# Lysosomal alpha-glucosidase (Gaa) in Mus musculus (entries 1 to 208 of 416)

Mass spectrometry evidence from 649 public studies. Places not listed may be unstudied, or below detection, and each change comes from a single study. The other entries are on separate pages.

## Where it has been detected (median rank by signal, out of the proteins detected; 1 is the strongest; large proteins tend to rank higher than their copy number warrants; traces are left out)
• lymph node fibroblastic reticular cells: rank 110 of 2800 (1 study)
• MIN6 cells: rank 220 of 5600 (2 studies, 210 to 220)
• pancreatic beta cells: rank 180 of 2700 (2 studies, 42 to 310)
• suprachiasmatic nucleus: rank 140 of 1500 (1 study)
• urine: rank 93 of 600 (6 studies, 33 to 370)
• skin fibroblasts: rank 330 of 5400 (1 study)
• Y1 cells: rank 290 of 3400 (1 study)
• dorsal root ganglion macrophages: rank 220 of 1900 (1 study)
• pulmonary artery smooth muscle cells: rank 250 of 2200 (1 study)
• 3T3-L1 adipocytes: rank 290 of 3000 (1 study)
• pancreatic islets: rank 460 of 5700 (6 studies, 230 to 1100)
• primary neurons: rank 730 of 9200 (1 study)
• spermatocytes: rank 660 of 7000 (1 study)
• podocytes: rank 700 of 7400 (1 study)
• cerebrospinal fluid: rank 370 of 1800 (5 studies, 260 to 550)
• pericytes: rank 620 of 5000 (1 study)
• C2C12 cells: rank 740 of 6100 (2 studies, 640 to 840)
• fibroblasts: rank 790 of 6400 (2 studies, 570 to 1000)
• mini-oocytes: rank 780 of 6000 (1 study)
• GT1-7 cells: rank 620 of 3700 (1 study)
• reprogrammed hepatocytes: rank 640 of 3800 (1 study)
• Neuro-2a cells: rank 760 of 5200 (4 studies, 520 to 1400)
• cancer-associated fibroblasts: rank 810 of 5500 (1 study)
• NSC-34 cells: rank 890 of 6300 (1 study)
• lung fibroblasts: rank 960 of 7100 (1 study)
• cultured hippocampal neurons: rank 790 of 4400 (1 study)
• brain endothelial cells: rank 850 of 4900 (4 studies, 590 to 1300)
• C2C12 myotubes: rank 740 of 3700 (4 studies, 670 to 1400)
• embryonic fibroblasts: rank 880 of 5300 (24 studies, middle half 710 to 1400)
• B16 cells: rank 940 of 5600 (1 study)
• calvarial osteoblasts: rank 880 of 4800 (1 study)
• dorsal root ganglion: rank 1100 of 7900 (3 studies, 820 to 1600)
• LM3 cells: rank 990 of 5800 (1 study)
• astrocytes: rank 1100 of 6800 (2 studies, 440 to 1700)
• thalamus: rank 1200 of 8800 (1 study)
• hepatoma cells: rank 1300 of 8600 (1 study)
• neural stem cells: rank 880 of 4000 (3 studies, 570 to 4300)
• cochlea: rank 540 of 1500 (1 study)
• KP-1 cells: rank 860 of 3600 (1 study)
• pancreatic cancer cells: rank 1200 of 7100 (1 study)
• hippocampal CA pyramidal cell layer: rank 870 of 3800 (1 study)
• seminal vesicle: rank 340 of 560 (1 study)
• hippocampal slice culture: rank 610 of 1800 (1 study)
• forebrain excitatory neurons: rank 990 of 4700 (1 study)
• ML-1 cells: rank 1200 of 7000 (1 study)
• Hoxb8-FL cells: rank 740 of 2600 (1 study)
• preosteoclasts: rank 1100 of 5600 (1 study)
• cortical neurons (Mus musculus with West Nile virus): rank 1000 of 4800 (1 study)
• aortic arch: rank 610 of 1700 (1 study)
• tenocytes: rank 1200 of 6200 (1 study)
• primary myoblasts: rank 1100 of 5000 (2 studies, 960 to 1200)
• orthotopic ovarian tumor: rank 460 of 930 (1 study)
• NIH-3T3 cells: rank 1000 of 4300 (9 studies, middle half 750 to 1200)
• primary hepatocytes: rank 1100 of 4900 (2 studies, 950 to 1200)
• NCU10K cells: rank 930 of 3600 (1 study)
• cortical astrocytes: rank 1300 of 6500 (1 study)
• nucleus accumbens: rank 920 of 3400 (2 studies, 910 to 940)
• hypothalamus: rank 990 of 3900 (9 studies, middle half 950 to 1100)
• immortalized macrophages: rank 1100 of 4900 (1 study)
• KPK cells: rank 990 of 3700 (1 study)
• cortex: rank 1200 of 5400 (2 studies, 890 to 1500)
• hematopoietic stem cells: rank 1200 of 5100 (2 studies, 710 to 1600)
• Hoxb8 progenitor cells: rank 1200 of 4800 (1 study)
• liver sinusoidal endothelial cells: rank 1400 of 6500 (1 study)
• circle of Willis: rank 1100 of 4000 (1 study)
• cortico-hippocampal neurons: rank 1100 of 3800 (1 study)
• mIMCD-3 cells: rank 1200 of 5100 (2 studies)
• alveolar macrophages: rank 1100 of 4000 (1 study)
• bone marrow-derived dendritic cells: rank 900 of 2600 (1 study)
• CGR8 cells: rank 1400 of 6000 (1 study)
• forebrain: rank 1600 of 7600 (1 study)
• bone marrow-derived dendritic cells (Mus musculus with Murine coronavirus): rank 930 of 2600 (1 study)
• EpH4 cells: rank 780 of 1800 (1 study)
• osteoclasts: rank 1100 of 3400 (1 study)
• liver endothelial cells: rank 1200 of 4100 (1 study)
• brainstem: rank 1300 of 5000 (2 studies, 510 to 2100)
• microglia: rank 1400 of 5600 (10 studies, middle half 1300 to 1700)
• spinal cord neural stem cells: rank 1400 of 5400 (1 study)
• Ba/F3 cells: rank 1300 of 4900 (3 studies, 1200 to 1600)
• type II pneumocytes: rank 760 of 1600 (1 study)
• Renca cells: rank 580 of 920 (1 study)
• rectus femoris muscle: rank 990 of 2700 (1 study)
• intestine: rank 1700 of 7600 (3 studies, 1400 to 3600)
• N9 microglia: rank 1500 of 6300 (1 study)
• blastocyst: rank 1300 of 4300 (4 studies, 1100 to 3100)
• CLU177 cells: rank 1300 of 4100 (1 study)
• cortical cultures: rank 1300 of 4200 (1 study)
• gastruloids: rank 1400 of 5000 (1 study)
• cardiac endothelial cells: rank 920 of 2100 (1 study)
• liver: rank 1400 of 4800 (89 studies, middle half 1100 to 1700)
• dentate gyrus granule cell layer: rank 1200 of 3700 (1 study)
• corpus callosum: rank 1500 of 5100 (2 studies, 1400 to 1500)
• cortical neurons: rank 1400 of 4900 (9 studies, middle half 1000 to 2000)
• granulosa cells: rank 1200 of 3200 (1 study)
• neuroblastoma tumor: rank 1900 of 8200 (2 studies, 1500 to 2300)
• MEF cells: rank 1500 of 5100 (1 study)
• cultured microglia: rank 1800 of 7000 (1 study)
• olfactory bulb: rank 1100 of 2800 (1 study)
• bEnd.3 cells: rank 1600 of 5300 (2 studies, 1500 to 1600)
• kidney medullary cells: rank 1400 of 4200 (1 study)
• AML12 cells: rank 1600 of 5800 (2 studies, 820 to 2500)
• iKras PDAC cells: rank 1500 of 5100 (1 study)
• forepaw: rank 1300 of 3500 (1 study)
• sublingual gland: rank 1400 of 3900 (1 study)
• Pfa1 cells: rank 1400 of 4100 (1 study)
• hepatocytes: rank 1600 of 5300 (4 studies, 670 to 2900)
• cortical thymic epithelial cells: rank 1200 of 2900 (1 study)
• E0771 cells: rank 1700 of 6000 (1 study)
• cortical cultures (Mus musculus with Human alphaherpesvirus 1): rank 1400 of 4100 (1 study)
• kidney (Mus musculus with Mouse kidney parvovirus): rank 1000 of 2100 (1 study)
• bone marrow-derived macrophages: rank 1500 of 4300 (12 studies, middle half 1300 to 1900)
• hepatocellular carcinoma tumor: rank 740 of 1100 (1 study)
• ovary: rank 1900 of 6900 (2 studies, 1400 to 2400)
• splenic red pulp macrophages: rank 1900 of 6400 (1 study)
• pancreatic epithelial cells: rank 1700 of 5400 (1 study)
• pancreas: rank 2000 of 7400 (2 studies, 1800 to 2200)
• epididymal white adipose tissue: rank 1900 of 6200 (3 studies, 1600 to 2500)
• frontal cortex: rank 1600 of 4200 (1 study)
• brain: rank 1800 of 5400 (39 studies, middle half 1500 to 2100)
• BMA3.1A7 cells: rank 1800 of 5500 (1 study)
• lens: rank 1400 of 3200 (1 study)
• hippocampus: rank 1600 of 4400 (37 studies, middle half 1300 to 2000)
• sciatic nerve: rank 2000 of 6400 (5 studies, 1200 to 2400)
• spermatogonia: rank 1900 of 5900 (2 studies, 1600 to 2300)
• neural progenitor cells: rank 1700 of 4600 (2 studies, 1300 to 2100)
• BV-2 cells: rank 1900 of 6000 (5 studies, 1200 to 1900)
• activated CD4+ T cells: rank 1700 of 4600 (2 studies, 1600 to 1800)
• lung tumor: rank 1800 of 5000 (2 studies, 910 to 2600)
• cardiac outflow tract: rank 2000 of 6200 (1 study)
• muscle stem cells: rank 1900 of 5900 (2 studies, 1600 to 2300)
• tibialis anterior muscle: rank 1400 of 3000 (1 study)
• Hepa 1-6 cells: rank 2000 of 6100 (2 studies, 1500 to 2500)
• prefrontal cortex: rank 1900 of 5600 (4 studies, 1200 to 2800)
• peritoneal mast cells: rank 1800 of 4700 (1 study)
• immortalized bone marrow-derived macrophages: rank 1700 of 4400 (5 studies, 1300 to 2800)
• cerebral cortex: rank 1900 of 5600 (12 studies, middle half 1600 to 2500)
• IMG microglial cells: rank 2300 of 7700 (2 studies, 2100 to 2400)
• B16-F10 cells: rank 2200 of 7400 (1 study)
• renal proximal tubule cells: rank 1200 of 2000 (1 study)
• mast cells: rank 2100 of 6600 (1 study)
• spinal cord macrophages: rank 2400 of 8400 (1 study)
• bone marrow: rank 2300 of 7600 (2 studies, 2000 to 2600)
• AML cells: rank 2000 of 5600 (1 study)
• bone marrow inflammatory monocytes: rank 2200 of 6700 (1 study)
• distal colon: rank 2000 of 6000 (1 study)
• back skin: rank 1600 of 3600 (1 study)
• neural retina: rank 2100 of 6200 (2 studies, 1300 to 2900)
• LLC cells: rank 2000 of 5500 (1 study)
• large intestine: rank 2300 of 7300 (1 study)
• heart left ventricle: rank 1900 of 5000 (3 studies, 1300 to 2300)
• J774A.1 cells: rank 2100 of 5900 (1 study)
• testis: rank 2100 of 5900 (7 studies, 1100 to 3600)
• hippocampal neurons: rank 2300 of 7300 (2 studies, 1100 to 3500)
• subcutaneous white adipose tissue: rank 2100 of 6100 (3 studies, 1900 to 2300)
• kidney: rank 2100 of 5700 (21 studies, middle half 1700 to 2500)
• cardiomyocytes: rank 2100 of 5800 (2 studies, 2000 to 2100)
• monocytic MDSCs: rank 1200 of 1900 (1 study)
• midbrain: rank 2000 of 5100 (1 study)
• macrophages: rank 2100 of 5500 (2 studies, 1500 to 2600)
• embryo head: rank 2400 of 7400 (1 study)
• CD8+ T cells: rank 2400 of 7100 (9 studies, middle half 2400 to 3200)
• quadriceps muscle: rank 2000 of 4700 (2 studies, 1300 to 2600)
• striatum: rank 2100 of 5400 (6 studies, 1000 to 2400)
• proximal colon: rank 2200 of 5900 (1 study)
• mixed forebrain culture: rank 1700 of 3300 (1 study)
• γδT17 cells: rank 2300 of 6100 (1 study)
• prostate: rank 1600 of 3100 (2 studies, 1500 to 1800)
• lung adenocarcinoma cells: rank 2200 of 5500 (1 study)
• gonadal adipose tissue: rank 2400 of 6400 (1 study)
• muscle: rank 1800 of 3500 (2 studies, 1500 to 2000)
• bone marrow-derived macrophages (Mus musculus with Mycobacterium avium): rank 1400 of 2100 (1 study)
• blood basophils: rank 1800 of 3700 (1 study)
• diaphragm: rank 2300 of 6100 (1 study)
• cerebellum: rank 2000 of 4500 (8 studies, middle half 1900 to 2600)
• sperm: rank 1900 of 4200 (3 studies, 1600 to 2000)
• skeletal muscle: rank 1800 of 3700 (8 studies, middle half 1600 to 2000)
• pluripotent stem cells: rank 2500 of 7000 (1 study)
• lymph node T cells: rank 2500 of 7000 (1 study)
• MH22a cells: rank 2400 of 6300 (1 study)
• stomach: rank 2700 of 7700 (3 studies, 2400 to 2700)
• glomerulus: rank 2600 of 7200 (2 studies, 2500 to 2800)
• colon: rank 2100 of 4400 (8 studies, middle half 1500 to 2200)
• RAW264.7 cells: rank 2200 of 5100 (4 studies, 450 to 2400)
• gonadal white adipocytes: rank 2800 of 7600 (1 study)
• tendon: rank 1500 of 2300 (1 study)
• retina: rank 2200 of 4800 (7 studies, 1600 to 3100)
• gastrocnemius muscle: rank 2200 of 4700 (2 studies, 2000 to 2300)
• inhibitory forebrain neurons: rank 2000 of 3800 (1 study)
• Hoxb8-derived neutrophils: rank 2000 of 3900 (1 study)
• spinal cord stem cell cultures: rank 2200 of 4900 (1 study)
• submandibular gland: rank 2000 of 3900 (1 study)
• lineage-negative bone marrow cells: rank 2000 of 4000 (1 study)
• jejunum: rank 2800 of 7600 (2 studies, 1700 to 3900)
• skin: rank 2400 of 5500 (2 studies, 1600 to 3200)
• Pfa1 embryonic fibroblasts: rank 1700 of 2800 (1 study)
• dentate gyrus: rank 2000 of 3800 (2 studies, 1500 to 2400)
• colon epithelium (Mus musculus with Citrobacter rodentium): rank 2600 of 6300 (1 study)
• hematopoietic progenitor cells: rank 2600 of 6600 (1 study)
• alveolar type 2 cells: rank 2000 of 3700 (1 study)
• intestinal epithelial cells: rank 2800 of 7300 (1 study)
• pancreatic ductal adenocarcinoma xenograft (Homo sapiens with Mus musculus): rank 1700 of 2800 (1 study)
• femur: rank 2000 of 3700 (2 studies, 460 to 3500)
• heart: rank 2300 of 4700 (18 studies, middle half 1900 to 2800)
• ventral tegmental area: rank 1900 of 3200 (1 study)
• aorta: rank 2300 of 4400 (3 studies, 1900 to 2400)
• ileum: rank 2700 of 6100 (1 study)
• blood progenitor cells: rank 3100 of 8300 (1 study)
• MutuDC cells: rank 2800 of 6400 (1 study)